== Proteins in the 12,000g light-organelle pellet of mouse GT1-7 hypothalamic GnRH neuron cells [1-291 of 3503] ==

GT1-7 cells are an immortalized mouse line of hypothalamic gonadotropin-releasing hormone (GnRH) neurons. After heavy mitochondria were removed at 3,000g, the supernatant was spun at 12,000g to pellet lighter mitochondria and other small organelles such as peroxisomes and lysosomes. The cells are unmodified parental cells from a study of the puberty regulator Mkrn3 and the Gnrh1 precursor protein.

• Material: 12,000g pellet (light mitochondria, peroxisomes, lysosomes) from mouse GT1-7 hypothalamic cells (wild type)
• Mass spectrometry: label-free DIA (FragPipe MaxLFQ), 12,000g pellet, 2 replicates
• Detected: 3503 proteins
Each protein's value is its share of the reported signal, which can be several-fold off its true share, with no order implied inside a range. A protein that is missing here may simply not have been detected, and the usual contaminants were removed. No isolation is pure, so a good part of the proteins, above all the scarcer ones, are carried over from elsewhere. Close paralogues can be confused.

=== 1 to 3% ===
Actb (Actin, cytoplasmic 1): known location: cytoplasm and cytoskeleton; Atp5f1b (ATP synthase F(1) complex catalytic subunit beta, mitochondrial): known location: mitochondrion; Vim (Vimentin): known location: cytoplasm and cytoskeleton.

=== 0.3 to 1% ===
Atp1a1 (Sodium/potassium-transporting ATPase subunit alpha-1): known location: cell membrane and basolateral cell membrane; Atp5f1a (ATP synthase F(1) complex subunit alpha, mitochondrial): known location: mitochondrion and cell membrane; Cox5b (Cytochrome c oxidase subunit 5B, mitochondrial): known location: mitochondrion; Eef1a1 (Elongation factor 1-alpha 1): known location: cytoplasm and nucleus; Gapdh (Glyceraldehyde-3-phosphate dehydrogenase): known location: cytoplasm and cytosol; H2ac4 (Histone H2A type 1-B): known location: nucleus and chromosome; H2bc26 (Histone H2B type 3-B): known location: nucleus and chromosome; H2bc7 (Histone H2B type 1-F/J/L): known location: nucleus and chromosome; H3c2 (Histone H3.2): known location: nucleus and chromosome; H4c1 (Histone H4): known location: nucleus and chromosome; Hsp90ab1 (Heat shock protein HSP 90-beta): known location: cytoplasm and melanosome; Hspa5 (Endoplasmic reticulum chaperone BiP): known location: endoplasmic reticulum and melanosome; Hspa8 (Heat shock cognate 71 kDa protein): known location: cytoplasm and melanosome.
Itgb1 (Integrin beta-1): known location: cell membrane and cell projection; Lrrc59 (Leucine-rich repeat-containing protein 59): known location: microsome membrane and endoplasmic reticulum; Mdh2 (Malate dehydrogenase, mitochondrial): known location: mitochondrion; Msn (Moesin): known location: cell membrane and cytoplasm; Mtatp8 (ATP synthase F(0) complex subunit 8): known location: mitochondrion; Rps20 (Small ribosomal subunit protein uS10): known location: cytoplasm; Slc25a3 (Solute carrier family 25 member 3): known location: mitochondrion; Slc25a5 (ADP/ATP translocase 2): known location: mitochondrion and membrane; Tuba1c (Tubulin alpha-1C chain): known location: cytoplasm and cytoskeleton; Tubb5 (Tubulin beta-5 chain): known location: cytoplasm and cytoskeleton; Vdac1 (Non-selective voltage-gated ion channel VDAC1): known location: mitochondrion and cell membrane; Vdac2 (Non-selective voltage-gated ion channel VDAC2): known location: mitochondrion and membrane.

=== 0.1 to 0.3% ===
Aco2 (Aconitate hydratase, mitochondrial): known location: mitochondrion; Acta1 (Actin, alpha skeletal muscle): known location: cytoplasm and cytoskeleton; Actn1 (Alpha-actinin-1): known location: cytoplasm and cytoskeleton; Actn4 (Alpha-actinin-4): known location: nucleus and cytoplasm; Agpat5 (1-acyl-sn-glycerol-3-phosphate acyltransferase epsilon): known location: endoplasmic reticulum and nucleus; Aifm1 (Apoptosis-inducing factor 1, mitochondrial): known location: mitochondrion and cytoplasm; Aldoa (Fructose-bisphosphate aldolase A): known location: cytoplasm and myofibril; Anxa2 (Annexin A2): known location: secreted and extracellular space; Ap2m1 (AP-2 complex subunit mu): known location: cell membrane and membrane; Atp1b1 (Sodium/potassium-transporting ATPase subunit beta-1): known location: cell membrane and apical cell membrane; Atp2a2 (Sarcoplasmic/endoplasmic reticulum calcium ATPase 2): known location: endoplasmic reticulum and sarcoplasmic reticulum membrane; Atp5f1c (ATP synthase F(1) complex subunit gamma, mitochondrial): known location: mitochondrion; Atp5f1e (ATP synthase F(1) complex subunit epsilon, mitochondrial): known location: mitochondrion; Atp5me (ATP synthase F(0) complex subunit e, mitochondrial): known location: mitochondrion; Atp5mf (ATP synthase F(0) complex subunit f, mitochondrial): known location: mitochondrion; Atp5pb (ATP synthase peripheral stalk subunit b, mitochondrial): known location: mitochondrion; Atp5pd (ATP synthase peripheral stalk subunit d, mitochondrial): known location: mitochondrion; Atp5po (ATP synthase peripheral stalk subunit OSCP, mitochondrial): known location: mitochondrion; B2m (Beta-2-microglobulin): known location: secreted; Bcap31 (B-cell receptor-associated protein 31): known location: endoplasmic reticulum; Calr (Calreticulin): known location: endoplasmic reticulum and cytoplasm; Canx (Calnexin): known location: endoplasmic reticulum and mitochondrion; Cd81 (CD81 antigen): known location: cell membrane and basolateral cell membrane; Chchd3 (MICOS complex subunit Mic19): known location: mitochondrion and cytoplasm; Cisd1 (CDGSH iron-sulfur domain-containing protein 1): known location: mitochondrion; Ckap4 (Cytoskeleton-associated protein 4): known location: endoplasmic reticulum and cell membrane; Cltc (Clathrin heavy chain 1): known location: cytoplasmic vesicle membrane and membrane.
Colgalt1 (Procollagen galactosyltransferase 1): known location: endoplasmic reticulum; Cox4i1 (Cytochrome c oxidase subunit 4 isoform 1, mitochondrial): known location: mitochondrion; Cox5a (Cytochrome c oxidase subunit 5A, mitochondrial): known location: mitochondrion; Cox6a1 (Cytochrome c oxidase subunit 6A1, mitochondrial): known location: mitochondrion; Cox6b1 (Cytochrome c oxidase subunit 6B1): known location: mitochondrion; Cox6c (Cytochrome c oxidase subunit 6C): known location: mitochondrion; Cryab (Alpha-crystallin B chain): known location: cytoplasm and cytosol; Ctsd (Cathepsin D): known location: lysosome and melanosome; Cyb5b (Cytochrome b5 type B): known location: mitochondrion; Cyb5r3 (NADH-cytochrome b5 reductase 3): known location: endoplasmic reticulum and mitochondrion; Ddost (Dolichyl-diphosphooligosaccharide--protein glycosyltransferase 48 kDa subunit): known location: endoplasmic reticulum; Ebp (3-beta-hydroxysteroid-Delta(8),Delta(7)-isomerase): known location: endoplasmic reticulum and nucleus; Eef1g (Elongation factor 1-gamma); Eef2 (Elongation factor 2): known location: cytoplasm and nucleus; Eif4a1 (Eukaryotic initiation factor 4A-I): known location: cytoplasm and perinuclear region; Emd (Emerin): known location: nucleus; Epb41l2 (Band 4.1-like protein 2): known location: cytoplasm and cytoskeleton; Fam162a (Protein FAM162A): known location: mitochondrion; Fau (Ubiquitin-like FUBI-ribosomal protein eS30 fusion protein): known location: nucleus and cytoplasm; Fhl1 (Four and a half LIM domains protein 1): known location: cytoplasm and nucleus; Flna (Filamin-A): known location: cytoplasm and cell cortex; Glud1 (Glutamate dehydrogenase 1, mitochondrial): known location: mitochondrion and endoplasmic reticulum; Gnb2 (Guanine nucleotide-binding protein G(I)/G(S)/G(T) subunit beta-2): known location: cytoplasm and perinuclear region; Got2 (Aspartate aminotransferase, mitochondrial): known location: mitochondrion and cell membrane; Gpnmb (Transmembrane glycoprotein NMB): known location: cell membrane and melanosome membrane; Grn (Progranulin): known location: secreted and lysosome; Gstm1 (Glutathione S-transferase Mu 1): known location: cytoplasm.
H1-1 (Histone H1.1): known location: nucleus and chromosome; H1-2 (Histone H1.2): known location: nucleus and chromosome; H1-4 (Histone H1.4): known location: nucleus and chromosome; H2-D1 (H-2 class I histocompatibility antigen, D-B alpha chain): known location: membrane; Hadha (Trifunctional enzyme subunit alpha, mitochondrial): known location: mitochondrion; Hccs (Holocytochrome c-type synthase): known location: mitochondrion and membrane; Hsd17b12 (Very-long-chain 3-oxoacyl-CoA reductase): known location: endoplasmic reticulum; Hsp90b1 (Endoplasmin): known location: endoplasmic reticulum and sarcoplasmic reticulum lumen; Hspa9 (Stress-70 protein, mitochondrial): known location: mitochondrion and nucleus; Hspd1 (60 kDa heat shock protein, mitochondrial): known location: mitochondrion; Iap (IgE-binding protein); Idh2 (Isocitrate dehydrogenase [NADP], mitochondrial): known location: mitochondrion; Ifitm3 (Interferon-induced transmembrane protein 3): known location: cell membrane and late endosome membrane; Immt (MICOS complex subunit Mic60): known location: mitochondrion; Lamp2 (Lysosome-associated membrane glycoprotein 2): known location: lysosome and endosome membrane; Lamtor1 (Ragulator complex protein LAMTOR1): known location: lysosome and late endosome membrane; Lman1 (Protein ERGIC-53): known location: endoplasmic reticulum and Golgi; Mfge8 (Lactadherin): known location: membrane and secreted; Mif (Macrophage migration inhibitory factor): known location: secreted and cytoplasm; Mtco2 (Cytochrome c oxidase subunit 2): known location: mitochondrion; Myl6 (Myosin light polypeptide 6); Naca (Nascent polypeptide-associated complex subunit alpha, muscle-specific form): known location: cytoplasm and nucleus; Nob1 (RNA-binding protein NOB1): known location: nucleus; P4hb (Protein disulfide-isomerase): known location: endoplasmic reticulum and melanosome; Pdia3 (Protein disulfide-isomerase A3): known location: endoplasmic reticulum and melanosome; Pdia5 (Protein disulfide-isomerase A5): known location: endoplasmic reticulum; Pdia6 (Protein disulfide-isomerase A6): known location: endoplasmic reticulum and cell membrane.
Pgrmc1 (Membrane-associated progesterone receptor component 1): known location: microsome membrane and endoplasmic reticulum; Phb1 (Prohibitin 1): known location: mitochondrion and nucleus; Phb2 (Prohibitin-2): known location: mitochondrion and cytoplasm; Phgdh (D-3-phosphoglycerate dehydrogenase); Pkm (Pyruvate kinase PKM): known location: cytoplasm and nucleus; Plod3 (Multifunctional procollagen lysine hydroxylase and glycosyltransferase LH3): known location: rough endoplasmic reticulum and endoplasmic reticulum; Ppia (Peptidyl-prolyl cis-trans isomerase A): known location: cytoplasm and secreted; Ppib (Peptidyl-prolyl cis-trans isomerase B): known location: endoplasmic reticulum and melanosome; Prdx1 (Peroxiredoxin-1): known location: cytoplasm; Psap (Prosaposin): known location: secreted and lysosome; Pttg1ip (Pituitary tumor-transforming gene 1 protein-interacting protein): known location: cell membrane and cytoplasm; Rab11b (Ras-related protein Rab-11B): known location: recycling endosome membrane and cytoplasmic vesicle; Rab7a (Ras-related protein Rab-7a): known location: cytoplasmic vesicle and phagosome membrane; Rac1 (Ras-related C3 botulinum toxin substrate 1): known location: cell membrane and melanosome; Rack1 (Small ribosomal subunit protein RACK1): known location: cell membrane and cytoplasm; Ran (GTP-binding nuclear protein Ran): known location: nucleus and cytoplasm; Rap1a (Ras-related protein Rap-1A): known location: cell membrane and cell junction; Rbm3 (RNA-binding protein 3): known location: nucleus and cytoplasm; Rpl10 (Large ribosomal subunit protein uL16): known location: cytoplasm; Rpl10a (Large ribosomal subunit protein uL1): known location: cytoplasm; Rpl11 (Large ribosomal subunit protein uL5): known location: nucleus and nucleolus; Rpl12 (Large ribosomal subunit protein uL11): known location: cytoplasm; Rpl13 (Large ribosomal subunit protein eL13): known location: cytoplasm; Rpl13a (Large ribosomal subunit protein uL13): known location: cytoplasm; Rpl14 (Large ribosomal subunit protein eL14): known location: cytoplasm; Rpl15 (Large ribosomal subunit protein eL15): known location: cytoplasm; Rpl17 (Large ribosomal subunit protein uL22): known location: cytoplasm.
Rpl18 (Large ribosomal subunit protein eL18): known location: cytoplasm and cytosol; Rpl18a (Large ribosomal subunit protein eL20): known location: cytoplasm; Rpl19 (Large ribosomal subunit protein eL19): known location: cytoplasm; Rpl21 (Large ribosomal subunit protein eL21): known location: cytoplasm and cytosol; Rpl22 (Large ribosomal subunit protein eL22): known location: cytoplasm; Rpl23 (Large ribosomal subunit protein uL14): known location: cytoplasm; Rpl23a (Large ribosomal subunit protein uL23): known location: cytoplasm and nucleus; Rpl24 (Large ribosomal subunit protein eL24): known location: cytoplasm; Rpl26 (Large ribosomal subunit protein uL24): known location: cytoplasm; Rpl27 (Large ribosomal subunit protein eL27): known location: cytoplasm and cytosol; Rpl27a (Large ribosomal subunit protein uL15): known location: cytoplasm; Rpl28 (Large ribosomal subunit protein eL28): known location: cytoplasm; Rpl29 (Large ribosomal subunit protein eL29): known location: cytoplasm; Rpl3 (Large ribosomal subunit protein uL3): known location: nucleus and nucleolus; Rpl30 (Large ribosomal subunit protein eL30): known location: cytoplasm; Rpl31 (Large ribosomal subunit protein eL31): known location: cytoplasm; Rpl32 (Large ribosomal subunit protein eL32): known location: cytoplasm; Rpl37a (Large ribosomal subunit protein eL43): known location: cytoplasm; Rpl4 (Large ribosomal subunit protein uL4): known location: cytoplasm; Rpl5 (Large ribosomal subunit protein uL18): known location: cytoplasm and nucleus; Rpl6 (Large ribosomal subunit protein eL6): known location: cytoplasm and cytosol; Rpl7 (Large ribosomal subunit protein uL30): known location: cytoplasm; Rpl7a (Large ribosomal subunit protein eL8): known location: cytoplasm; Rpl8 (Large ribosomal subunit protein uL2): known location: cytoplasm; Rpl9 (Large ribosomal subunit protein uL6): known location: cytoplasm; Rplp0 (Large ribosomal subunit protein uL10): known location: nucleus and cytoplasm; Rplp1 (Large ribosomal subunit protein P1).
Rpn1 (Dolichyl-diphosphooligosaccharide--protein glycosyltransferase subunit 1): known location: endoplasmic reticulum; Rpn2 (Dolichyl-diphosphooligosaccharide--protein glycosyltransferase subunit 2): known location: endoplasmic reticulum; Rps10 (Small ribosomal subunit protein eS10): known location: cytoplasm and nucleus; Rps11 (Small ribosomal subunit protein uS17): known location: cytoplasm and nucleus; Rps13 (Small ribosomal subunit protein uS15): known location: cytoplasm and nucleus; Rps14 (Small ribosomal subunit protein uS11): known location: cytoplasm and nucleus; Rps15 (Small ribosomal subunit protein uS19): known location: cytoplasm; Rps16 (Small ribosomal subunit protein uS9): known location: cytoplasm and nucleus; Rps17 (Small ribosomal subunit protein eS17): known location: cytoplasm and nucleus; Rps18 (Small ribosomal subunit protein uS13): known location: cytoplasm; Rps19 (Small ribosomal subunit protein eS19): known location: cytoplasm and nucleus; Rps2 (Small ribosomal subunit protein uS5): known location: cytoplasm and nucleus; Rps23 (Small ribosomal subunit protein uS12): known location: cytoplasm and cytosol; Rps25 (Small ribosomal subunit protein eS25): known location: cytoplasm; Rps26 (Small ribosomal subunit protein eS26): known location: cytoplasm and cytosol; Rps27 (Small ribosomal subunit protein eS27): known location: cytoplasm and nucleus; Rps27a (Ubiquitin-ribosomal protein eS31 fusion protein): known location: cytoplasm and nucleus; Rps29 (Small ribosomal subunit protein uS14): known location: cytoplasm and cytosol; Rps3a (Small ribosomal subunit protein eS1): known location: cytoplasm and nucleus; Rps4x (Small ribosomal subunit protein eS4): known location: cytoplasm and nucleus; Rps5 (Small ribosomal subunit protein uS7): known location: cytoplasm and nucleus; Rps6 (Small ribosomal subunit protein eS6): known location: cytoplasm and nucleus; Rps7 (Small ribosomal subunit protein eS7): known location: cytoplasm and cytoskeleton; Rps8 (Small ribosomal subunit protein eS8): known location: cytoplasm and membrane; Rpsa (Small ribosomal subunit protein uS2): known location: cell membrane and cytoplasm; Rras2 (Ras-related protein R-Ras2): known location: cell membrane and Golgi; Rrbp1 (Ribosome-binding protein 1): known location: endoplasmic reticulum.
Rtn4 (Reticulon-4): known location: endoplasmic reticulum and cell membrane; S100a10 (Protein S100-A10); Slc25a4 (ADP/ATP translocase 1): known location: mitochondrion and membrane; Slc3a2 (Amino acid transporter heavy chain SLC3A2): known location: apical cell membrane and cell membrane; Sqstm1 (Sequestosome-1): known location: cytoplasmic vesicle and autophagosome; Stom (Stomatin): known location: cell membrane and cytoplasm; Tapbp (Tapasin): known location: endoplasmic reticulum; Tecr (Very-long-chain enoyl-CoA reductase): known location: endoplasmic reticulum; Tmed10 (Transmembrane emp24 domain-containing protein 10): known location: endoplasmic reticulum and Golgi; Tpm3 (Tropomyosin alpha-3 chain): known location: cytoplasm and cytoskeleton; Tuba1b (Tubulin alpha-1B chain): known location: cytoplasm and cytoskeleton; Uba52 (Ubiquitin-ribosomal protein eL40 fusion protein): known location: cytoplasm and nucleus; Uqcrc1 (Cytochrome b-c1 complex subunit 1, mitochondrial): known location: mitochondrion; Uqcrc2 (Cytochrome b-c1 complex subunit 2, mitochondrial): known location: mitochondrion; Uqcrh (Cytochrome b-c1 complex subunit 6, mitochondrial): known location: mitochondrion; Vapa (Vesicle-associated membrane protein-associated protein A): known location: endoplasmic reticulum and cell membrane; Vapb (Vesicle-associated membrane protein-associated protein B): known location: endoplasmic reticulum; Vat1 (Synaptic vesicle membrane protein VAT-1 homolog): known location: cytoplasm and mitochondrion; Vdac3 (Non-selective voltage-gated ion channel VDAC3): known location: mitochondrion and membrane; Ybx1 (Y-box-binding protein 1): known location: cytoplasm and nucleus; Ywhab (14-3-3 protein beta/alpha): known location: cytoplasm and melanosome; Ywhae (14-3-3 protein epsilon): known location: nucleus and cytoplasm.

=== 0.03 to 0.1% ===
Acot9 (Acyl-coenzyme A thioesterase 9, mitochondrial): known location: mitochondrion; Ahcyl1 (S-adenosylhomocysteine hydrolase-like protein 1): known location: endoplasmic reticulum and cytoplasm; Akap12 (A-kinase anchor protein 12): known location: cytoplasm and cytoskeleton; Atp5if1 (ATPase inhibitor, mitochondrial): known location: mitochondrion; Atp5mg (ATP synthase F(0) complex subunit g, mitochondrial): known location: mitochondrion; Atp5pf (ATP synthase peripheral stalk subunit F6, mitochondrial): known location: mitochondrion; Atp6v1a (V-type proton ATPase catalytic subunit A): known location: cytoplasm and cytosol; Atp6v1b2 (V-type proton ATPase subunit B, brain isoform): known location: apical cell membrane and melanosome; Bsg (Basigin): known location: cell membrane and photoreceptor inner segment; Cap1 (Adenylyl cyclase-associated protein 1): known location: cell membrane; Ccdc47 (PAT complex subunit CCDC47): known location: endoplasmic reticulum and rough endoplasmic reticulum membrane; Cdc42 (Cell division control protein 42 homolog): known location: cell membrane and midbody; Cox7c (Cytochrome c oxidase subunit 7C, mitochondrial): known location: mitochondrion; Cs (Citrate synthase, mitochondrial): known location: mitochondrion; Ctnna1 (Catenin alpha-1): known location: cytoplasm and cytoskeleton; Ctnnd1 (Catenin delta-1): known location: cell junction and adherens junction; Cyc1 (Cytochrome c1, heme protein, mitochondrial): known location: mitochondrion; Degs1 (Sphingolipid delta(4)-desaturase DES1): known location: mitochondrion and endoplasmic reticulum; Dynll1 (Dynein light chain 1, cytoplasmic): known location: cytoplasm and cytoskeleton; Echs1 (Enoyl-CoA hydratase, mitochondrial): known location: mitochondrion; Eef1d (Elongation factor 1-delta): known location: nucleus; Epb41l3 (Band 4.1-like protein 3): known location: cytoplasm and cytoskeleton; Glg1 (Golgi apparatus protein 1): known location: cell membrane and Golgi; Gnai2 (Guanine nucleotide-binding protein G(i) subunit alpha-2): known location: cytoplasm and cytoskeleton.
Gnb1 (Guanine nucleotide-binding protein G(I)/G(S)/G(T) subunit beta-1); Gpd2 (Glycerol-3-phosphate dehydrogenase, mitochondrial): known location: mitochondrion; Hadhb (Trifunctional enzyme subunit beta, mitochondrial): known location: mitochondrion and endoplasmic reticulum; Hexb (Beta-hexosaminidase subunit beta): known location: lysosome and cytoplasmic vesicle; Hist2h2aa1 (Histone H2A type 2-A): known location: nucleus and chromosome; Hnrnpa1 (Heterogeneous nuclear ribonucleoprotein A1): known location: nucleus and cytoplasm; Hnrnpa2b1 (Heterogeneous nuclear ribonucleoproteins A2/B1): known location: nucleus and nucleoplasm; Hsd17b4 (Peroxisomal multifunctional enzyme type 2): known location: peroxisome; Hsp90aa1 (Heat shock protein HSP 90-alpha): known location: nucleus and cytoplasm; Itga3 (Integrin alpha-3): known location: cell membrane and cell projection; Lamp1 (Lysosome-associated membrane glycoprotein 1): known location: lysosome and endosome membrane; Ldha (L-lactate dehydrogenase A chain): known location: cytoplasm; Lgals1 (Galectin-1): known location: secreted and extracellular space; Mcm6 (DNA replication licensing factor MCM6): known location: nucleus and chromosome; Mlec (Malectin): known location: endoplasmic reticulum; Mtch2 (Mitochondrial carrier homolog 2): known location: mitochondrion; Myh9 (Myosin-9): known location: cytoplasm and cytoskeleton; Ndufa8 (NADH dehydrogenase [ubiquinone] 1 alpha subcomplex subunit 8): known location: mitochondrion; Ndufb10 (NADH dehydrogenase [ubiquinone] 1 beta subcomplex subunit 10): known location: mitochondrion; Ndufb9 (NADH dehydrogenase [ubiquinone] 1 beta subcomplex subunit 9): known location: mitochondrion; Pabpc1 (Polyadenylate-binding protein 1): known location: cytoplasm and stress granule; Pgk1 (Phosphoglycerate kinase 1): known location: cytoplasm and cytosol; Prnp (Major prion protein): known location: cell membrane and Golgi; Prpf19 (Pre-mRNA-processing factor 19): known location: nucleus and nucleoplasm.
Ptrh2 (Peptidyl-tRNA hydrolase 2, mitochondrial): known location: mitochondrion; Rab10 (Ras-related protein Rab-10): known location: cytoplasmic vesicle membrane and Golgi; Rhoa (Transforming protein RhoA): known location: cell membrane and cytoplasm; Rpl34 (Large ribosomal subunit protein eL34): known location: cytoplasm and cytosol; Rpl35 (Large ribosomal subunit protein uL29): known location: cytoplasm; Rpl35a (Large ribosomal subunit protein eL33): known location: cytoplasm; Rpl36a (Large ribosomal subunit protein eL42): known location: cytoplasm; Rpl38 (Large ribosomal subunit protein eL38): known location: cytoplasm; Rps15a (Small ribosomal subunit protein uS8): known location: cytoplasm and nucleus; Rps21 (Small ribosomal subunit protein eS21): known location: cytoplasm and cytosol; Rps3 (Small ribosomal subunit protein uS3): known location: cytoplasm and nucleus; Sdha (Succinate dehydrogenase [ubiquinone] flavoprotein subunit, mitochondrial): known location: mitochondrion; Sdhb (Succinate dehydrogenase [ubiquinone] iron-sulfur subunit, mitochondrial): known location: mitochondrion; Sec61b (Protein transport protein Sec61 subunit beta): known location: endoplasmic reticulum; Sec62 (Translocation protein SEC62): known location: endoplasmic reticulum; Sfxn3 (Sideroflexin-3): known location: mitochondrion; Sgpl1 (Sphingosine-1-phosphate lyase 1): known location: endoplasmic reticulum; Shmt2 (Serine hydroxymethyltransferase, mitochondrial): known location: mitochondrion and cytoplasm; Slc25a24 (Mitochondrial adenyl nucleotide antiporter SLC25A24): known location: mitochondrion; Slc7a5 (Large neutral amino acids transporter small subunit 1): known location: apical cell membrane and cell membrane; Spart (Spartin): known location: cytoplasm and midbody; Ssr4 (Translocon-associated protein subunit delta): known location: endoplasmic reticulum; Timm50 (Mitochondrial import inner membrane translocase subunit TIM50): known location: mitochondrion; Tm9sf4 (Transmembrane 9 superfamily member 4): known location: membrane and Golgi.
Tmem43 (Transmembrane protein 43): known location: endoplasmic reticulum and nucleus; Tomm70 (Mitochondrial import receptor subunit TOM70): known location: mitochondrion; Tpm4 (Tropomyosin alpha-4 chain): known location: cytoplasm and cytoskeleton; Tpp1 (Tripeptidyl-peptidase 1): known location: lysosome and melanosome; Tubb4b (Tubulin beta-4B chain): known location: cytoplasm and cytoskeleton; Vcl (Vinculin): known location: cell membrane and cell junction; Ywhaz (14-3-3 protein zeta/delta): known location: cytoplasm and melanosome.

Respiratory-chain and ATP synthase subunits, ADP/ATP translocases and VDACs sit near the top. They are mixed with ER membrane proteins such as calnexin, LRRC59, cytochrome b5 reductase 3 and PGRMC1, and with plasma-membrane proteins such as the Na+/K+-ATPase alpha-1 subunit and integrin beta-1. Lysosomal enzymes such as tripeptidyl-peptidase 1 and sialidase-1 appear further down, so this is a mixed membrane fraction and not purified mitochondria.